Title: Proteome of SOX2/OCT4 reporter-negative human MDA-MB-231 LM2 breast cancer cells (rows 1–320 of 7372)

MDA-MB-231 LM2 is a lung-metastatic derivative of the triple-negative breast cancer line MDA-MB-231. The cells carry a lentiviral SOX2/OCT4-responsive GFP reporter, which marks a subpopulation with greater invasive and metastatic potential. Here reporter-negative cells were sorted by flow cytometry and cultured with vehicle, then whole-cell protein was labelled with isobaric tags and measured.

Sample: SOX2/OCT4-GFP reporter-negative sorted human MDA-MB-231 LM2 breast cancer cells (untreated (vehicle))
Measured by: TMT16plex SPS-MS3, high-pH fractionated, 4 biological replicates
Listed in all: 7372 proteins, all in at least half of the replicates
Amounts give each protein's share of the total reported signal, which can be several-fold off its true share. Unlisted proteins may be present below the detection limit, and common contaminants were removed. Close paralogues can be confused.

gene	protein name	abundance (%)
AHNAK	Neuroblast differentiation-associated protein AHNAK	0.84
PLEC	Plectin	0.45
ENO1	Alpha-enolase	0.45
VIM	Vimentin	0.42
HSP90AB1	Heat shock protein 90kDa alpha (Cytosolic), class B member 1, isoform CRA_a	0.35
PKM	Pyruvate kinase	0.33
DYNC1H1	Cytoplasmic dynein 1 heavy chain 1	0.32
MYH9	Myosin, heavy polypeptide 9, non-muscle, isoform CRA_a	0.32
FLNA	Filamin-A	0.32
DST	Dystonin	0.3
GAPDH	Glyceraldehyde-3-phosphate dehydrogenase	0.28
TUBA1C	Tubulin alpha chain	0.25
PRKDC	DNA-dependent protein kinase catalytic subunit	0.23
FLNB	Filamin-B	0.23
TLN1	Talin-1	0.21
IQGAP1	HCG1991735, isoform CRA_a	0.21
MACF1	Microtubule-actin cross-linking factor 1, isoforms 1/2/3/5	0.2
SPTAN1	Spectrin alpha chain, non-erythrocytic 1	0.19
CLTC	Clathrin heavy chain	0.19
SPTBN1	Spectrin beta chain	0.18
ACTB	cDNA FLJ55253, highly similar to Actin, cytoplasmic 1	0.18
ACTN4	Actinin alpha 4 isoform 1	0.18
FLNC	Filamin-C	0.18
EEF2	Elongation factor 2	0.17
MAP1B	Microtubule-associated protein 1B, isoform CRA_b	0.17
MAP4	Microtubule-associated protein	0.17
TPR	Nucleoprotein TPR	0.16
MYOF	Myoferlin	0.15
RANBP2	E3 SUMO-protein ligase RanBP2	0.15
HSP90AA1	Epididymis luminal secretory protein 52	0.15
HUWE1	HECT, UBA and WWE domain containing 1, isoform CRA_a	0.15
EEF1A1	CTCL tumor antigen HD-CL-08	0.15
TUBB4B	Tubulin beta chain	0.14
PGK1	Phosphoglycerate kinase	0.14
PFN1	Profilin-1	0.13
HNRNPU	Heterogeneous nuclear ribonucleoprotein U	0.13
GCN1L1	Peroxisome proliferator activated receptor interacting complex protein	0.13
FASN	Fatty acid synthase	0.13
RRBP1	p180/ribosome receptor	0.13
GOLGA4	Golgin subfamily A member 4	0.13
YWHAZ	Epididymis luminal protein 4	0.13
VCP	Transitional endoplasmic reticulum ATPase	0.12
VCL	Vinculin	0.12
HSPA4	Heat shock 70 kDa protein 4	0.12
DSP	Desmoplakin	0.12
HIST1H2BK	Histone H2B	0.12
FAT1	Protocadherin Fat 1	0.12
NPM1	Nucleophosmin	0.11
HSPA5	Epididymis secretory sperm binding protein Li 89n	0.11
CKAP5	Cytoskeleton-associated protein 5	0.11
XRCC6	X-ray repair cross-complementing protein 6	0.11
SNRNP200	U5 small nuclear ribonucleoprotein 200 kDa helicase	0.11
XRCC5	X-ray repair cross-complementing protein 5	0.11
EPRS1	Bifunctional glutamate/proline--tRNA ligase	0.11
CCT8	T-complex protein 1 subunit theta	0.1
KTN1	Kinectin 1 (Kinesin receptor), isoform CRA_a	0.1
SYNE2	Nesprin-2	0.1
CAP1	Adenylyl cyclase-associated protein	0.1
SMC2	Structural maintenance of chromosomes protein 2	0.1
LARS1	Leucine--tRNA ligase, cytoplasmic	0.1
UBR4	E3 ubiquitin-protein ligase UBR4	0.1
HNRNPC	Heterogeneous nuclear ribonucleoproteins C1/C2	0.1
NCL	Nucleolin, isoform CRA_b	0.1
PRPF8	Pre-mRNA-processing-splicing factor 8	0.1
STIP1	cDNA FLJ76863, highly similar to Homo sapiens stress-induced-phosphoprotein 1 (Hsp70/Hsp90-organizing protein) (STIP1), mRNA	0.1
CCT5	T-complex protein 1 subunit epsilon	0.099
CENPF	Centromere protein F	0.098
NUMA1	Nuclear mitotic apparatus protein 1	0.098
SMC1L1	Epididymis secretory sperm binding protein	0.097
DDX21	Nucleolar RNA helicase 2	0.097
ATP1A1	Sodium/potassium-transporting ATPase subunit alpha-1	0.095
MSN	Moesin	0.095
DHX9	ATP-dependent RNA helicase A	0.095
UTRN	Utrophin	0.094
TOP2A	DNA topoisomerase 2-alpha	0.094
CAD	Multifunctional protein CAD	0.094
GOLGB1	Golgin subfamily B member 1	0.093
KIF5B	Kinesin-1 heavy chain	0.092
ILF3	Interleukin enhancer-binding factor 3	0.091
EIF3A	Eukaryotic translation initiation factor 3 subunit A	0.091
CCT2	Chaperonin containing TCP1, subunit 2 (Beta), isoform CRA_b	0.091
PRRC2C	Protein PRRC2C	0.091
XPO1	Exportin-1	0.09
HNRNPK	Heterogeneous nuclear ribonucleoprotein K	0.09
EEA1	Early endosome antigen 1	0.09
NAA15	N-alpha-acetyltransferase 15, NatA auxiliary subunit	0.09
PYGL	Glycogen phosphorylase, liver form	0.09
P4HB	Protein disulfide-isomerase	0.088
ANXA5	Annexin A5	0.088
COPB1	Coatomer subunit beta	0.087
COPA	Coatomer subunit alpha	0.086
PSMD1	26S proteasome non-ATPase regulatory subunit 1	0.085
NAMPT	Nicotinamide phosphoribosyltransferase	0.085
TCOF1	Treacle protein	0.084
PARP1		0.083
CSE1L	Exportin-2	0.083
TXN	Thioredoxin	0.083
TRIM28	Transcription intermediary factor 1-beta	0.082
HSPH1	Heat shock 105kDa/110kDa protein 1, isoform CRA_c	0.082
TFRC	cDNA FLJ75881, highly similar to Homo sapiens transferrin receptor (p90, CD71) (TFRC), mRNA	0.082
HSP90B1	Epididymis luminal protein 35	0.082
MTHFD1	C-1-tetrahydrofolate synthase, cytoplasmic	0.082
MYH10	Myosin-10	0.08
CCT7	T-complex protein 1 subunit eta	0.08
IPO5	RAN binding protein 5, isoform CRA_d	0.08
UBA1	Ubiquitin-like modifier-activating enzyme 1	0.08
KIAA0368	Proteasome adapter and scaffold protein ECM29	0.079
CALR	Calreticulin, isoform CRA_b	0.079
ALDOA	Fructose-bisphosphate aldolase	0.079
ACLY	ATP-citrate synthase	0.079
ACTN1	Actinin, alpha 1, isoform CRA_a	0.079
LDHA	L-lactate dehydrogenase A chain	0.079
TPI1	Triosephosphate isomerase	0.079
ANXA1	Annexin A1	0.078
EIF4G1	Eukaryotic translation initiation factor 4 gamma 1	0.078
CCT6A	cDNA, FLJ94440, highly similar to Homo sapiens chaperonin containing TCP1, subunit 6A (zeta 1)(CCT6A), mRNA	0.078
DIAPH1	Protein diaphanous homolog 1	0.078
CHD4	Chromodomain-helicase-DNA-binding protein 4	0.077
ANXA2	Annexin A2	0.077
GDI2	Rab GDP dissociation inhibitor	0.077
PDIA4	Protein disulfide-isomerase A4	0.076
HEATR1	HEAT repeat containing 1	0.076
HDLBP	High density lipoprotein binding protein (Vigilin), isoform CRA_a	0.075
PPIA	Peptidyl-prolyl cis-trans isomerase A	0.075
EEF1G	Elongation factor 1-gamma	0.074
HNRNPUL2	Heterogeneous nuclear ribonucleoprotein U-like protein 2	0.074
CAND1	Cullin-associated NEDD8-dissociated protein 1	0.073
EPB41L2	Band 4.1-like protein 2	0.073
CCT4	T-complex protein 1 subunit delta	0.073
USP9X	Ubiquitin carboxyl-terminal hydrolase 9X	0.073
HNRNPD	Heterogeneous nuclear ribonucleoprotein D0	0.073
SSB	Autoantigen La	0.072
AHCY	Adenosylhomocysteinase	0.072
KRT8	Keratin, type II cytoskeletal 8	0.072
UBA6	Ubiquitin-activating enzyme E1-like 2, isoform CRA_a	0.072
TGM2	Protein-glutamine gamma-glutamyltransferase 2	0.071
PFKP	ATP-dependent 6-phosphofructokinase, platelet type	0.071
EIF5B	Eukaryotic translation initiation factor 5B	0.071
A0A384N6C7	Epididymis secretory sperm binding protein	0.07
DDX46	Probable ATP-dependent RNA helicase DDX46	0.07
TUBA1A	Tubulin alpha-1A chain	0.07
HNRNPA1	Heterogeneous nuclear ribonucleoprotein A1, isoform CRA_b	0.07
YWHAE	Epididymis luminal protein 2	0.069
CCT3	T-complex protein 1 subunit gamma	0.069
MYBBP1A	Myb-binding protein 1A	0.069
HSPA1B	Heat shock 70 kDa protein 1B	0.069
NCAPD2	Condensin complex subunit 1	0.069
LMNB1	Lamin-B1	0.069
RPS27A	Epididymis luminal protein 112	0.069
RAB3GAP2	Rab3 GTPase-activating protein non-catalytic subunit	0.068
IGF2R	Cation-independent mannose-6-phosphate receptor	0.068
DDB1	DNA damage-binding protein 1	0.068
DHX15	ATP-dependent RNA helicase DHX15	0.068
PSMC3	26S proteasome regulatory subunit 6A	0.068
AP2B1	AP complex subunit beta	0.067
EIF4A1	cDNA FLJ78244, highly similar to Homo sapiens eukaryotic translation initiation factor 4A, isoform 1 (EIF4A1), mRNA	0.067
HSPD1	Epididymis secretory sperm binding protein	0.067
DDX3X	ATP-dependent RNA helicase DDX3X	0.067
TPP2	Tripeptidyl-peptidase 2	0.067
MCM3	DNA helicase	0.067
SMC4	Structural maintenance of chromosomes protein 4	0.067
SUPT16H	FACT complex subunit SPT16	0.066
POLR2A	DNA-directed RNA polymerase II subunit RPB1	0.066
RANGAP1	Ran GTPase activating protein 1, isoform CRA_d	0.066
EIF4G2	cDNA FLJ59571, highly similar to Eukaryotic translation initiation factor 4gamma 2	0.066
SMCHD1	Structural maintenance of chromosomes flexible hinge domain-containing protein 1	0.065
USP7	Ubiquitin carboxyl-terminal hydrolase 7	0.065
RNF213	E3 ubiquitin-protein ligase RNF213	0.065
TUBB	Tubulin beta chain	0.065
PABPC1	Polyadenylate-binding protein	0.064
SLK	STE20-like serine/threonine-protein kinase	0.064
ABCF2	ATP-binding cassette, sub-family F (GCN20), member 2	0.064
DNMT1	DNA (cytosine-5)-methyltransferase 1	0.063
PGAM1	Phosphoglycerate mutase	0.063
KHSRP	Far upstream element-binding protein 2	0.063
CFL1	Cofilin 1 (Non-muscle), isoform CRA_b	0.063
PA2G4	Proliferation-associated 2G4, 38kDa, isoform CRA_a	0.063
A0A384N5Z8	Epididymis secretory sperm binding protein	0.063
TCP1	T-complex protein 1 subunit alpha	0.062
TJP2	Tight junction protein 2 (Zona occludens 2), isoform CRA_a	0.062
RPLP0	Large ribosomal subunit protein uL10	0.062
ATP2A2	ATPase Ca++ transporting cardiac muscle slow twitch 2 isoform 1	0.062
RPL3	Large ribosomal subunit protein uL3	0.062
LRPPRC	Leucine-rich PPR-motif containing	0.062
LMO7		0.062
SF3B1	Splicing factor 3B subunit 1	0.062
IQGAP3	IQ motif containing GTPase activating protein 3	0.062
CAST	Calpastatin	0.061
PRDX1	Peroxiredoxin-1	0.061
LASP1	LIM and SH3 domain protein 1	0.061
CUL4B	Cullin 4B, isoform CRA_e	0.061
TP53BP1	TP53-binding protein 1	0.061
PSMD11	26S proteasome non-ATPase regulatory subunit 11	0.061
PLIN3	Perilipin-3	0.061
A0A384MR27	Epididymis secretory sperm binding protein	0.061
PLS3	Plastin-3	0.061
EFTUD2	116 kDa U5 small nuclear ribonucleoprotein component	0.061
COPB2	Coatomer subunit beta'	0.061
PSMD2	26S proteasome non-ATPase regulatory subunit 2	0.06
AKAP12	A-kinase anchor protein 12	0.06
PYGB	Alpha-1,4 glucan phosphorylase	0.06
CIT	Citron Rho-interacting kinase	0.059
TNPO1	Transportin-1	0.059
UBAP2L	Ubiquitin-associated protein 2-like	0.059
CNOT1	CCR4-NOT transcription complex subunit 1	0.059
ATIC	Bifunctional purine biosynthesis protein ATIC	0.059
KPNB1	Importin subunit beta-1	0.059
PPM1G	cDNA, FLJ92810, highly similar to Homo sapiens protein phosphatase 1G (formerly 2C), magnesium-dependent, gamma isoform (PPM1G), mRNA	0.059
DDX1	ATP-dependent RNA helicase DDX1	0.059
EXOSC10	Exosome complex component 10	0.058
ANXA6	Annexin	0.058
SQSTM1	Sequestosome-1	0.058
CANX	Calnexin	0.058
ITPR3	Inositol 1,4,5-trisphosphate-gated calcium channel ITPR3	0.057
MSH6	DNA mismatch repair protein Msh6	0.057
DDX5	Probable ATP-dependent RNA helicase DDX5	0.057
GFPT2	Glutamine-fructose-6-phosphate transaminase 2 isoform 1	0.057
NASP	Nuclear autoantigenic sperm protein	0.057
SON	Protein SON	0.057
ITGB1	Integrin beta-1	0.057
UTP20	Small subunit processome component 20 homolog	0.056
GART	Trifunctional purine biosynthetic protein adenosine-3	0.056
HNRNPAB	Heterogeneous nuclear ribonucleoprotein A/B	0.056
NUP205	Nuclear pore complex protein Nup205	0.056
PTBP1	Polypyrimidine tract-binding protein 1	0.056
YARS1	Tyrosine--tRNA ligase, cytoplasmic	0.056
COPG1	Coatomer subunit gamma-1	0.056
PCBP1	Poly(rC)-binding protein 1	0.056
SYNCRIP	Heterogeneous nuclear ribonucleoprotein Q	0.056
EHD1	EH domain-containing protein 1	0.055
PDCD11	Protein RRP5 homolog	0.055
TNKS1BP1	182 kDa tankyrase-1-binding protein	0.055
AKAP9	A-kinase anchor protein 9	0.055
SAFB2	Scaffold attachment factor B2	0.055
ZNF638	Zinc finger protein 638	0.055
IARS1	Isoleucine--tRNA ligase, cytoplasmic	0.055
TRIO	Triple functional domain protein	0.055
VARS	Valine--tRNA ligase	0.055
HCFC1	Host cell factor 1	0.055
THOC2	THO complex subunit 2	0.054
NUP98	Nuclear pore complex protein Nup98-Nup96	0.054
CLIP1	CAP-Gly domain-containing linker protein 1	0.054
DCTN1	Dynactin subunit 1	0.054
FRYL	Protein furry homolog-like	0.054
MVP	Major vault protein isoform A	0.054
CLIC4	Chloride intracellular channel protein	0.054
RPL23A	Large ribosomal subunit protein uL23	0.054
WDHD1	WD repeat and HMG-box DNA-binding protein 1	0.054
KIF20B	M-phase phosphoprotein 1, isoform CRA_a	0.054
ROCK2	Rho-associated protein kinase	0.054
HNRNPA2B1	Heterogeneous nuclear ribonucleoproteins A2/B1	0.054
SF3A1	Splicing factor 3a, subunit 1, 120kDa, isoform CRA_a	0.054
KLC1	Kinesin light chain 1	0.053
ZFR	Zinc finger RNA binding protein	0.053
PRRC2A		0.053
NUP93	Nuclear pore complex protein Nup93	0.053
KRT18	Keratin, type I cytoskeletal 18	0.053
MATR3	Matrin-3	0.053
TAGLN2	Transgelin-2	0.053
TRIP11	Thyroid receptor-interacting protein 11	0.053
DNMBP	Dynamin-binding protein	0.053
SUPT6H	Transcription elongation factor SPT6	0.053
A0A384P5T6	Epididymis secretory sperm binding protein	0.053
RARS1	Arginine--tRNA ligase, cytoplasmic	0.053
HSPA9	cDNA FLJ51907, highly similar to Stress-70 protein, mitochondrial	0.052
SF3B3	Splicing factor 3B subunit 3	0.052
OLA1	Obg-like ATPase 1	0.052
MKI67	Proliferation marker protein Ki-67	0.052
AARS1	Alanine--tRNA ligase, cytoplasmic	0.052
GEMIN5	GEMIN5 protein	0.052
WDR1	WD repeat domain 1, isoform CRA_a	0.052
RPS4X	40S ribosomal protein S4	0.052
SVIL	Supervillin	0.052
HECTD1	E3 ubiquitin-protein ligase HECTD1	0.052
NIPBL	Nipped-B-like protein	0.052
CTNNA1	Catenin (Cadherin-associated protein), alpha 1, 102kDa, isoform CRA_b	0.052
NSUN2	RNA cytosine C(5)-methyltransferase NSUN2	0.052
LDHB	L-lactate dehydrogenase B chain	0.051
USP24	Ubiquitin carboxyl-terminal hydrolase 24	0.051
EPHA2	Ephrin type-A receptor 2	0.051
AP3D1	AP-3 complex subunit delta-1	0.051
PCNA	Proliferating cell nuclear antigen	0.051
SMC3	Structural maintenance of chromosomes protein	0.051
DNM2	Dynamin-2	0.051
MTREX	Exosome RNA helicase MTR4	0.051
HTATSF1	17S U2 SnRNP complex component HTATSF1	0.051
NIBAN2	Protein Niban 2	0.051
RRM1	Ribonucleoside-diphosphate reductase large subunit	0.051
SMARCC2	SWI/SNF complex subunit SMARCC2	0.051
ABCF1	ATP-binding cassette sub-family F member 1	0.051
SND1	Staphylococcal nuclease domain-containing protein 1	0.051
LRP1	Prolow-density lipoprotein receptor-related protein 1	0.051
HSPA4L	Testis tissue sperm-binding protein Li 64n	0.05
USP15	Ubiquitin carboxyl-terminal hydrolase 15	0.05
KIF14	Kinesin-like protein KIF14	0.05
IMPDH	Epididymis secretory sperm binding protein	0.05
CSDE1	Cold shock domain containing E1, RNA-binding, isoform CRA_a	0.05
DIS3	Exosome complex exonuclease RRP44	0.049
ANLN	Anillin, actin binding protein (Scraps homolog, Drosophila), isoform CRA_e	0.049
SRP72	Signal recognition particle subunit SRP72	0.049
TALDO1	Transaldolase	0.049
BOD1L1	Biorientation of chromosomes in cell division protein 1-like 1	0.049
NUDC	Nuclear migration protein nudC	0.049
SRP54	Signal recognition particle subunit SRP54	0.049
MCM2	DNA replication licensing factor MCM2	0.049
RACK1	Small ribosomal subunit protein RACK1	0.049
LRBA	Lipopolysaccharide-responsive and beige-like anchor protein	0.049
SMARCA5	SWI/SNF-related matrix-associated actin-dependent regulator of chromatin subfamily A member 5	0.048
FMNL1	Formin-like protein 1	0.048
PTPN11	Tyrosine-protein phosphatase non-receptor type 11	0.048
RPS3A	Small ribosomal subunit protein eS1	0.048
DPYSL2	Dihydropyrimidinase-related protein 2	0.048
FARSB	Phenylalanine--tRNA ligase beta subunit	0.048
NUP214	Nuclear pore complex protein Nup214	0.048
KIF4A	Chromosome-associated kinesin KIF4A	0.048
DNAJA1	DnaJ homolog subfamily A member 1	0.048
UPF1	UPF1 regulator of nonsense transcripts homolog (Yeast), isoform CRA_a	0.048
MYO9B	Unconventional myosin-IXb	0.048
GSPT1	Eukaryotic peptide chain release factor GTP-binding subunit ERF3A	0.047
PDS5A	Sister chromatid cohesion protein PDS5 homolog A	0.047

Large cytoskeletal and scaffold proteins lead the list, including AHNAK, plectin, vimentin, filamins and non-muscle myosin, together with glycolytic enzymes such as enolase, pyruvate kinase and GAPDH. High vimentin fits the mesenchymal character of MDA-MB-231 cells.